**Endogenous intracellular peptidome of a wild-type human ileal organoid clone differentiated to enteroendocrine cells without BMP [1-369 of 739]**

Organoids grown from human ileal stem cells carry a doxycycline-inducible Neurogenin-3 transgene, which drives them towards enteroendocrine cells, the gut's hormone-secreting cells. This wild-type clone was differentiated for five days with Noggin present and no added BMP, a setting that favours crypt-like hormone profiles. Naturally occurring peptides were extracted without enzymatic digestion, so each protein's value reflects the endogenous peptides derived from it, such as processed prohormone fragments, and not the amount of intact protein.

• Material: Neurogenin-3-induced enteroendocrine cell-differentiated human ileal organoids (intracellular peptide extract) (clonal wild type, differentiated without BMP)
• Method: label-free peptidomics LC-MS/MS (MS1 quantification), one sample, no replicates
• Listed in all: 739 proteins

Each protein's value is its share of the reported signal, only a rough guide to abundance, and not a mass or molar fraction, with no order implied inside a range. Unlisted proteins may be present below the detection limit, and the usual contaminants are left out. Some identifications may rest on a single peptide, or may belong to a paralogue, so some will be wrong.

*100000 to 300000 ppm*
gene,accession,protein
CHGA,P10645,Chromogranin-A

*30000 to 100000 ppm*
gene_name,protein_id,name
ACTG1,P63261,"Actin, cytoplasmic 2"
HSP90AB1,A0A024RD80,"Heat shock protein 90kDa alpha (Cytosolic), class B member 1, isoform CRA_a"
TMSB10,P63313,Thymosin beta-10
TMSB4X,P62328,Thymosin beta-4

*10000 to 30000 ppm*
gene,accession,name
CTSB,P07858,Cathepsin B
EEF1A1,Q6IPT9,Elongation factor 1-alpha
HEL-S-162eP,V9HVZ4,Glyceraldehyde-3-phosphate dehydrogenase
HSPA8,P11142,Heat shock cognate 71 kDa protein
KRT8,P05787,"Keratin, type II cytoskeletal 8"
PKM,P14618,Pyruvate kinase PKM
PPIA,P62937,Peptidyl-prolyl cis-trans isomerase A
TFF3,Q07654,Trefoil factor 3
TUBA1B,P68363,Tubulin alpha-1B chain
TUBB,P07437,Tubulin beta chain

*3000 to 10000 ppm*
gene,protein_id,protein_name
A0A384NPQ2,A0A384NPQ2,Epididymis secretory sperm binding protein
A8K556,A8K556,cDNA FLJ78217
ACTB,P60709,"Actin, cytoplasmic 1"
ANXA2,P07355,Annexin A2
B2R6J2,B2R6J2,"cDNA, FLJ92973, highly similar to Homo sapiens villin 2 (ezrin) (VIL2), mRNA"
CALM3,P0DP25,Calmodulin-3
CHGB,P05060,Secretogranin-1
EEF2,P13639,Elongation factor 2
EL52,K9JA46,Epididymis luminal secretory protein 52
EPS8L1,Q8TE68,Epidermal growth factor receptor kinase substrate 8-like protein 1
GRN,P28799,Progranulin
hCG_1773630,Q5TBU5,HCG1773630
HEL-S-15,V9HWI5,"Cofilin, non-muscle isoform"
HEL-S-17,A0A024R4F1,2-phospho-D-glycerate hydro-lyase
HEL-S-68p,V9HWF4,Phosphoglycerate kinase
HEL-S-87p,V9HWN7,Fructose-bisphosphate aldolase
HIST1H2AC,A0A024R017,Histone H2A
HIST1H2BK,A0A024RCL8,Histone H2B
HSPD1,P10809,"60 kDa heat shock protein, mitochondrial"
KRT18,A0A024RAY2,"Keratin 18, isoform CRA_a"
LDHA,P00338,L-lactate dehydrogenase A chain
MDH2,Q75MT9,Malate dehydrogenase
MIF,P14174,Macrophage migration inhibitory factor
MUC6,A0A0G2JNJ8,Mucin-6
PCSK1N,Q9UHG2,ProSAAS
PTMAP7,Q53S24,"Prothymosin, alpha"
RUVBL2,Q9Y230,RuvB-like 2
S100A6,P06703,Protein S100-A6
SCG5,P05408,Neuroendocrine protein 7B2
SST,P61278,Somatostatin
YWHAZ,D0PNI1,Epididymis luminal protein 4

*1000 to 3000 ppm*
id,accession,description
A0A384NL58,A0A384NL58,Heterogeneous nuclear ribonucleoproteins A2/B1
A8K335,A8K335,Folate gamma-glutamyl hydrolase
ACTC1,P68032,"Actin, alpha cardiac muscle 1"
ACTN4,A0A0S2Z3G9,Actinin alpha 4 isoform 1
AGR2,Q4JM46,AGR2
AHCY,P23526,Adenosylhomocysteinase
ANXA1,P04083,Annexin A1
B3KSI4,B3KSI4,"cDNA FLJ36348 fis, clone THYMU2007025, highly similar to TRANSKETOLASE"
B3KTS5,B3KTS5,Voltage-dependent anion-selective channel protein 1
B3KX11,B3KX11,T-complex protein 1 subunit gamma
B4DUI5,B4DUI5,Triosephosphate isomerase
B4E0K9,B4E0K9,Alpha-mannosidase
B7Z4V2,B7Z4V2,75 kDa glucose-regulated protein
B7Z5H9,B7Z5H9,Acid beta-galactosidase
CCT2,F8VQ14,CCT-beta
CCT8,Q7Z759,CCT-theta
CDC42EP5,Q6NZY7,Cdc42 effector protein 5
CLTC,A0A087WVQ6,Clathrin heavy chain
CTSD,P07339,Cathepsin D
DNASE2,K7ENE5,Deoxyribonuclease II
E9PNW4,E9PNW4,CD59 glycoprotein
EEF1D,P29692,Elongation factor 1-delta
EEF1G,Q53YD7,Elongation factor 1-gamma
EPFP1,Q9UNM1,"10 kDa heat shock protein, mitochondrial"
EPS8,Q12929,Epidermal growth factor receptor kinase substrate 8
GPI,P06744,Glucose-6-phosphate isomerase
H1-2,P16403,Histone H1.2
HEL-S-123m,V9HW26,ATP synthase subunit alpha
HEL-S-125m,V9HWP2,Epididymis luminal protein 35
HEL-S-128m,V9HWC7,Epididymis secretory sperm binding protein Li 128m
HEL-S-22,V9HWE9,GST class-pi
HEL-S-269,V9HVY3,Protein disulfide-isomerase
HEL-S-271,V9HW31,ATP synthase subunit beta
HEL-S-44,V9HWC9,Superoxide dismutase
HEL-S-67p,V9HWC2,Maillard deglycase
HEL-S-94n,V9HW72,Epididymis secretory sperm binding protein
HEL112,B2RDW1,40S ribosomal protein S27a
HEL136,V9HWG8,Epididymis luminal protein 136
HIST1H4J,B2R4R0,Histone H4
HNRNPD,D6RAF8,Heterogeneous nuclear ribonucleoprotein D0
HNRNPM,A0A087X0X3,Heterogeneous nuclear ribonucleoprotein M
HNRPK,A0A024R228,Heterogeneous nuclear ribonucleoprotein K
HSPA1A,P0DMV8,Heat shock 70 kDa protein 1A
HSPA5,P11021,Endoplasmic reticulum chaperone BiP
LDHB,P07195,L-lactate dehydrogenase B chain
MAP4,E7EVA0,Microtubule-associated protein
MLN,P12872,Promotilin
MUC1,P15941,Mucin-1
MUC13,Q9H3R2,Mucin-13
MYH9,A0A024R1N1,"Myosin, heavy polypeptide 9, non-muscle, isoform CRA_a"
NME1-NME2,Q32Q12,Nucleoside diphosphate kinase
NONO,A0A0S2Z4Z9,Non-POU domain containing octamer-binding isoform 1
NPM1,A0A0S2Z491,Nucleophosmin
OLFM4,A0A024QZ95,"Olfactomedin 4, isoform CRA_a"
P4HB,P07237,Protein disulfide-isomerase
PCBP1,Q15365,Poly(rC)-binding protein 1
PFN1,P07737,Profilin-1
PGAM1,Q6FHU2,Phosphoglycerate mutase
PGDH3,Q9UMY2,3-phosphoglycerate dehydrogenase
PLEC,Q15149,Plectin
PPGB,Q59EV6,Carboxypeptidase
RACK1,P63244,Small ribosomal subunit protein RACK1
RAN,B5MDF5,GTP-binding nuclear protein Ran
RPLP0,P05388,Large ribosomal subunit protein uL10
RPLP1,A0A024R608,"Ribosomal protein, large, P1, isoform CRA_a"
RPLP2,P05387,Large ribosomal subunit protein P2
RPS2,P15880,Small ribosomal subunit protein uS5
RPS6,A2A3R5,40S ribosomal protein S6
RPSA,C9J9K3,40S ribosomal protein SA
SDCBP,A0A024R7Z5,"Syndecan binding protein (Syntenin), isoform CRA_c"
SFN,P31947,14-3-3 protein sigma
SPINK1,P00995,Serine protease inhibitor Kazal-type 1
TLN1,Q9Y490,Talin-1
TXN,H9ZYJ2,Thioredoxin
VCP,P55072,Transitional endoplasmic reticulum ATPase

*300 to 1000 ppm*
gene_or_accession,accession,protein_name
A0A384MQX1,A0A384MQX1,Epididymis secretory sperm binding protein
A0A384MTL2,A0A384MTL2,Transgelin
A0A384NPU5,A0A384NPU5,Protein disulfide-isomerase A6
A8K3C3,A8K3C3,T-complex protein 1 subunit delta
ABCF2,L0R4T3,Histone H2B
B2R4C1,B2R4C1,60S ribosomal protein L31
B2R4K7,B2R4K7,60S ribosomal protein L6
B2R959,B2R959,"cDNA, FLJ94229, highly similar to Homo sapiens heterogeneous nuclear ribonucleoprotein L (HNRPL),mRNA"
B2R9K8,B2R9K8,"cDNA, FLJ94440, highly similar to Homo sapiens chaperonin containing TCP1, subunit 6A (zeta 1)(CCT6A), mRNA"
B2R9U2,B2R9U2,Peptidylprolyl isomerase
B2RDN9,B2RDN9,ATP-dependent DNA helicase 2 subunit 1
B3KQ05,B3KQ05,"cDNA FLJ32558 fis, clone SPLEN1000143, highly similar to High mobility group protein B1"
B3KQS3,B3KQS3,"cDNA PSEC0114 fis, clone NT2RP2006543, highly similar to DI-N-ACETYLCHITOBIASE"
B4DJC8,B4DJC8,"cDNA FLJ51215, highly similar to ADP-ribosylation factor 1"
B4DJQ5,B4DJQ5,Glucosidase 2 subunit beta
B4DL86,B4DL86,"6-phosphogluconate dehydrogenase, decarboxylating"
B4DLR3,B4DLR3,"cDNA FLJ54020, highly similar to Heterogeneous nuclear ribonucleoprotein U"
B4DMB1,B4DMB1,"cDNA FLJ53358, highly similar to Heterogeneous nuclear ribonucleoprotein R"
B4DVI2,B4DVI2,Folate gamma-glutamyl hydrolase
B4DVY2,B4DVY2,"cDNA FLJ54184, highly similar to Tropomyosin alpha-4 chain"
B4E0H6,B4E0H6,"cDNA FLJ52584, highly similar to Heat shock 70 kDa protein 4"
B4E0R6,B4E0R6,"cDNA FLJ54573, highly similar to Importin beta-3"
B7Z5V6,B7Z5V6,"cDNA FLJ57046, highly similar to Lysosomal alpha-glucosidase"
B7Z754,B7Z754,Alpha-mannosidase
CANX,P27824,Calnexin
CHD4,Q14839,Chromodomain-helicase-DNA-binding protein 4
CLIC1,Q5SRT3,Chloride intracellular channel protein
CNN3,Q15417,Calponin-3
COX5B,Q6FHM4,Cytochrome c oxidase polypeptide Vb
CSTB,Q76LA1,CSTB protein
CTNNA1,P35221,Catenin alpha-1
DDAH1,B2R644,Dimethylargininase
DDX39B,Q13838,Spliceosome RNA helicase DDX39B
DKFZp564A2282,Q9NSM5,26S proteasome non-ATPase regulatory subunit 2
DPP7,Q9UHL4,Dipeptidyl peptidase 2
DYNC1H1,Q14204,Cytoplasmic dynein 1 heavy chain 1
EFHD2,A0A024QZ77,"EF-hand domain family, member D2, isoform CRA_a"
EIF2S2,Q6IBR8,"Eukaryotic translation initiation factor 2, subunit 2 beta, 38kDa"
EIF4A3,I3L3H2,RNA helicase
EIF5A,P63241,Eukaryotic translation initiation factor 5A-1
EPB41L2,E9PHY5,Band 4.1-like protein 2
EPS8L2,Q9H6S3,Epidermal growth factor receptor kinase substrate 8-like protein 2
EPS8L3,Q8TE67,Epidermal growth factor receptor kinase substrate 8-like protein 3
EWSR1,A0A0D9SFL3,RNA-binding protein EWS
FER,Q6PEJ9,FER protein
FLNB,A0A024R321,"Filamin B, beta (Actin binding protein 278), isoform CRA_a"
FXYD3,S4R3M2,FXYD domain-containing ion transport regulator
G3BP,Q6FI03,G3BP protein
GCG,P01275,Pro-glucagon
GPRC5C,J9JIE0,G-protein-coupled receptor family C group 5 member C
H1-5,P16401,Histone H1.5
H3BNC9,H3BNC9,40S ribosomal protein S17
hCG_1994130,B2R4W8,40S ribosomal protein S15a
HEL-S-1,V9HWD6,Epididymis secretory protein Li 1
HEL-S-102,V9HW43,Heat shock 27 kDa protein
HEL-S-164nA,V9HWJ0,Epididymis secretory sperm binding protein Li 164nA
HEL-S-2a,V9HW12,Epididymis secretory sperm binding protein Li 2a
HEL-S-32,V9HWF2,Malate dehydrogenase
HEL-S-39,V9HWC6,Peptidyl-prolyl cis-trans isomerase
HEL-S-43,V9HWH9,Protein S100
HEL-S-55,V9HW35,Peroxiredoxin-5
HNRNPA1,P09651,Heterogeneous nuclear ribonucleoprotein A1
HNRNPC,P07910,Heterogeneous nuclear ribonucleoproteins C1/C2
HNRNPH1,P31943,Heterogeneous nuclear ribonucleoprotein H
IGFBP3,P17936,Insulin-like growth factor-binding protein 3
KIAA0324,O60382,KIAA0324
LFNG,Q8NES3,"Beta-1,3-N-acetylglucosaminyltransferase lunatic fringe"
LGALS4,Q6FHZ4,Galectin
MAN1A1,P33908,"Mannosyl-oligosaccharide 1,2-alpha-mannosidase IA"
MATR3,P43243,Matrin-3
MYH14,Q7Z406,Myosin-14
NACA,F8VZJ2,Nascent polypeptide-associated complex subunit alpha
NAP1L1,F8W0J6,Nucleosome assembly protein 1-like 1
NPW,Q8N729,Neuropeptide W
PA2G4,A0A024RB85,"Proliferation-associated 2G4, 38kDa, isoform CRA_a"
PAICS,E9PBS1,AIR carboxylase
PCBP2,H3BRU6,Poly(rC)-binding protein 2
PDCD6IP,Q8WUM4,Programmed cell death 6-interacting protein
PDIA4,A0A499FI48,Protein disulfide-isomerase
PIGR,P01833,Polymeric immunoglobulin receptor
PM20D2,Q8IYS1,Xaa-Arg dipeptidase
PPT1,A0A286YFF7,Palmitoyl-protein hydrolase 1
PSMC1,Q53XL8,"Proteasome (Prosome, macropain) 26S subunit, ATPase, 1"
PSMD11,O00231,26S proteasome non-ATPase regulatory subunit 11
PSME1,Q6FHU3,PSME1 protein
PTBP1,A0A0U1RRM4,Polypyrimidine tract-binding protein 1
Q53G74,Q53G74,60S ribosomal protein L4
Q5U0A0,Q5U0A0,Proteasome subunit alpha type
Q9BSK3,Q9BSK3,RanGAP1_C domain-containing protein
RAB1B,E9PLD0,Ras-related protein Rab-1B
RARRES1,P49788,Retinoic acid receptor responder protein 1
RNH1,A0A024RC87,Ribonuclease inhibitor
RPL11,P62913,Large ribosomal subunit protein uL5
RPL12,P30050,Large ribosomal subunit protein uL11
RPL5,A2RUM7,Ribosomal protein L5
RPL7,A0A024R814,"Ribosomal protein L7, isoform CRA_a"
RPL7A,P62424,Large ribosomal subunit protein eL8
RPS12,P25398,Small ribosomal subunit protein eS12
RPS14,P62263,Small ribosomal subunit protein uS11
RPS16,P62249,Small ribosomal subunit protein uS9
RPS18,P62269,Small ribosomal subunit protein uS13
RPS19,B0ZBD0,40S ribosomal protein S19
RPS20,E5RIP1,40S ribosomal protein S20
RPS21,P63220,Small ribosomal subunit protein eS21
RPS25,P62851,Small ribosomal subunit protein eS25
RPS3,E9PL09,40S ribosomal protein S3
RPS3A,D6RAT0,40S ribosomal protein S3a
RPS4X,Q96IR1,RPS4X protein
RPS5,M0QZN2,40S ribosomal protein S5
RPS7,P62081,Small ribosomal subunit protein eS7
RPS9,A5D904,RPS9 protein
SARG,Q9BW04,Specifically androgen-regulated gene protein
SCG2,P13521,Secretogranin-2
SERPINB1,P30740,Leukocyte elastase inhibitor
SERPINB6,A0A087X1N8,Serpin B6
SFPQ,P23246,"Splicing factor, proline- and glutamine-rich"
SLC25A5,Q6NVC0,ADP/ATP translocase
SNRNP200,A0A494C1A5,U5 small nuclear ribonucleoprotein 200 kDa helicase
SRSF3,A0A087X2D0,Serine/arginine-rich-splicing factor 3
TMC4,A0A0G2JMP8,Transmembrane channel-like protein
TMPO,G5E972,"Lamina-associated polypeptide 2, isoforms beta/gamma"
TMPRSS2,O15393,Transmembrane protease serine 2
TNPO1,A0A024RAM0,"Transportin 1, isoform CRA_a"
TPM3,A0A0S2Z4I4,Tropomyosin 3 isoform 3
TRIM28,Q13263,Transcription intermediary factor 1-beta
TUBB4B,P68371,Tubulin beta-4B chain
U2AF2,B5BU25,U2 snRNP auxiliary factor large subunit
UBE1,A0A024R1A3,Ubiquitin-activating enzyme E1
VASP,A0A024R0V4,Vasodilator-stimulated phosphoprotein isoform 1
VGF,O15240,Neurosecretory protein VGF
VSTM4,Q8IW00,V-set and transmembrane domain-containing protein 4
XRCC5,P13010,X-ray repair cross-complementing protein 5
YBX1,P67809,Y-box-binding protein 1

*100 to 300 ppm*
id,accession,protein
A0A384MTY2,A0A384MTY2,Epididymis secretory sperm binding protein
A0A384P5U2,A0A384P5U2,Epididymis secretory sperm binding protein
A8K3T2,A8K3T2,Occludin
A8K4Y7,A8K4Y7,Histone H3
ACLY,K7ESG8,ATP-citrate synthase
ADAM10,A0AV88,Disintegrin and metalloproteinase domain-containing protein 10
AHSA1,H0YJU2,Activator of 90 kDa heat shock protein ATPase homolog 1
ANXA3,P12429,Annexin A3
APEX1,Q5TZP7,DNA-(apurinic or apyrimidinic site) endonuclease
ARHGDIA,J3KRE2,Rho GDP-dissociation inhibitor 1
B2M,P61769,Beta-2-microglobulin
B2R6D0,B2R6D0,26S proteasome non-ATPase regulatory subunit 1
B2R6K4,B2R6K4,"cDNA, FLJ92996, highly similar to Homo sapiens guanine nucleotide binding protein (G protein), beta polypeptide 1 (GNB1), mRNA"
B3KPV9,B3KPV9,Brain-specific angiogenesis inhibitor 1-associated protein 2
B3KQS1,B3KQS1,"cDNA PSEC0102 fis, clone NT2RP2003127, highly similar to Prominin-1"
B3KS49,B3KS49,Actin-depolymerizing factor
B4DE78,B4DE78,"cDNA FLJ52141, highly similar to 14-3-3 protein gamma"
B4DFG4,B4DFG4,"cDNA FLJ58801, highly similar to Interleukin enhancer-binding factor 3"
B4DKP1,B4DKP1,"cDNA FLJ53017, moderately similar to Prostasin"
B4DLF0,B4DLF0,"cDNA FLJ50795, highly similar to Cadherin-3"
B4DN87,B4DN87,Collagen-binding protein
B4DR70,B4DR70,"cDNA FLJ58049, highly similar to RNA-binding protein FUS"
B4DVA8,B4DVA8,"cDNA FLJ53459, highly similar to Cadherin-17"
B4DXC9,B4DXC9,IST1 homolog
B4E0E1,B4E0E1,Poly [ADP-ribose] polymerase
B7Z8Z6,B7Z8Z6,DNA replication licensing factor MCM2
BAIAP2L1,Q9UHR4,BAR/IMD domain-containing adapter protein 2-like 1
BASP1,P80723,Brain acid soluble protein 1
C3,P01024,Complement C3
CACNA2D1,Q9UIU0,Dihydropyridine receptor alpha 2 subunit
CAPN1,E9PIA9,Calpain-1 catalytic subunit
CAPNS1,K7ES78,Calpain small subunit 1
CD2AP,Q9Y5K6,CD2-associated protein
CDV3,Q9UKY7,Protein CDV3 homolog
CHCHD2,Q9Y6H1,Coiled-coil-helix-coiled-coil-helix domain-containing protein 2
CHMP2A,M0R1T5,Charged multivesicular body protein 2a
COPB2,P35606,Coatomer subunit beta'
DEFB108A,A8MXU0,Putative beta-defensin 108A
DIP2B,Q9P265,Disco-interacting protein 2 homolog B
DKFZp686P17171,Q63HR1,Uncharacterized protein DKFZp686P17171
DPEP1,Q6I9V1,Dipeptidase
DSG2,Q14126,Desmoglein-2
EIF2S3,P41091,Eukaryotic translation initiation factor 2 subunit 3
EIF3A,Q24JU4,Eukaryotic translation initiation factor 3 subunit A
EIF3F,B4DMT5,Eukaryotic translation initiation factor 3 subunit F
EIF3L,B3KPB9,Eukaryotic translation initiation factor 3 subunit L
EIF3S9,Q86UM1,Uncharacterized protein EIF3S9
EMS1,Q76MU0,Cortactin
ERP29,P30040,Endoplasmic reticulum resident protein 29
F6KPG5,F6KPG5,Albumin
FAU,P62861,Ubiquitin-like FUBI-ribosomal protein eS30 fusion protein
GARS1,P41250,Glycine--tRNA ligase
GAST,P01350,Gastrin
GDI2,V9GYJ7,Rab GDP dissociation inhibitor
H6WCP5,H6WCP5,Glutamyl-tRNA synthetase
HEL-S-100,V9HW39,Epididymis secretory protein Li 100
HEL-S-112,V9HW92,Epididymis secretory protein Li 112
HEL71,V9HWC1,Epididymis luminal protein 71
HLA-A,P04439,"HLA class I histocompatibility antigen, A alpha chain"
HNRNPAB,D6R9P3,Heterogeneous nuclear ribonucleoprotein A/B
HNRPA3,A0A384NL63,Epididymis secretory sperm binding protein
HNRPF,A0A024R7T3,"Heterogeneous nuclear ribonucleoprotein F, isoform CRA_a"
HTT,P42858,Huntingtin
IGF2,P01344,Insulin-like growth factor 2
ILF2,B4DY09,Interleukin enhancer-binding factor 2
IMMT,Q05DN3,MICOS complex subunit MIC60
LAMA1,P25391,Laminin subunit alpha-1
LASP1,A0A024R1S8,LIM and SH3 domain protein 1
LRBA,A0A494C0R9,Lipopolysaccharide-responsive and beige-like anchor protein
LSR,S4R3V8,Lipolysis-stimulated lipoprotein receptor
LY6E,D3DWJ1,"Lymphocyte antigen 6 complex, locus E, isoform CRA_a"
MARCKSL1,P49006,MARCKS-related protein
MBD5,A1L0W4,CDC37 protein
MSLN,Q13421,Mesothelin
MVB12A,E9PQA6,Multivesicular body subunit 12A
MYL12B,O14950,Myosin regulatory light chain 12B
NBL1,A0A087WTY6,Neuroblastoma suppressor of tumorigenicity 1
NOP58,F8WED0,Nucleolar protein 58
NPC2,G3V2V8,Epididymal secretory protein E1
NQO1,H3BNV2,NAD(P)H dehydrogenase [quinone] 1
NUP153,A0A024QZW7,"Nucleoporin 153kDa, isoform CRA_a"
PABPN1,Q86U42,Polyadenylate-binding protein 2
PC4,Q6IBA2,Activated RNA polymerase II transcriptional coactivator p15
PCSK1,A1L3V6,Neuroendocrine convertase 1
PEBP1,P30086,Phosphatidylethanolamine-binding protein 1
PHB2,J3KPX7,Prohibitin
PLD3,M0R3G9,5'-3' exonuclease PLD3
PLSCR1,Q8WVK1,PLSCR1 protein
PPA1,Q5SQT6,Inorganic diphosphatase
PSMA4,H0YLS6,Proteasome subunit alpha type
PSME2,H0YM70,Proteasome activator complex subunit 2
Q15203,Q15203,Prothymosin alpha
Q59GM9,Q59GM9,"Alpha-1,4 glucan phosphorylase"
Q9HB74,Q9HB74,PNAS-102
QSOX1,O00391,Sulfhydryl oxidase 1
RAB11A,B4DQU5,Ras-related protein Rab-11A
RPL9,Q53Z07,60S ribosomal protein L9
RPS13,P62277,Small ribosomal subunit protein uS15
RPS27,P42677,Small ribosomal subunit protein eS27
RPS28,B2R4R9,40S ribosomal protein S28
S100A10,Q6FGE5,Calpactin I light chain
SET,A0A024R895,"SET translocation (Myeloid leukemia-associated), isoform CRA_b"
SLC12A2,G3XAL9,"Solute carrier family 12 (Sodium/potassium/chloride transporters), member 2, isoform CRA_a"
SNRP116,Q8IXJ3,Small nuclear ribonucleoprotein component
SORD,H0YKB3,Sorbitol dehydrogenase
SRSF1,J3QQV5,Serine/arginine-rich-splicing factor 1
TGFBI,D6RBX4,Transforming growth factor-beta-induced protein ig-h3
TMC5,F5GYU8,Transmembrane channel-like protein
TMSB15B,P0CG35,Thymosin beta-15B
TPD52,P55327,Tumor protein D52
UBE2N,F8VZ29,Ubiquitin-conjugating enzyme E2 N
VIL1,B4DV78,Villin-1
WIZ,A0A2R8YFV2,Protein Wiz
YWHAE,I3L0W5,14-3-3 protein epsilon
YWHAQ,Q53RR5,Uncharacterized protein YWHAQ

Secretory-granule proteins rank high: chromogranin A is at the top, and secretogranin-1, somatostatin, neuroendocrine protein 7B2 and proSAAS also appear, consistent with a culture enriched for enteroendocrine cells. Thymosin beta-4 and beta-10, small peptides that are naturally abundant, rank just behind chromogranin A, and trefoil factor 3 and mucin-6 point to some mucus-secreting cells. The values are each protein's share of the total peptide signal in the sample, not absolute amounts. Because they come from endogenous peptides, the ranks depend on how much each precursor is cleaved and not only on how much of it is present.